# sec24b (SEC24 homolog B, COPII coat complex component), Danio rerio

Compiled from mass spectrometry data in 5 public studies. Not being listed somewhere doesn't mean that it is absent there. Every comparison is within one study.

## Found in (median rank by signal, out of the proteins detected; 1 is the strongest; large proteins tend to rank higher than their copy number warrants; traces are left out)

• PAC2 cells	#2400 of 6400 (1 study)
• embryo	#2500 of 5700 (2 studies, 2000 to 2900)
• sperm	#2700 of 4700 (1 study)
• larval trunk	#4000 of 6800 (1 study)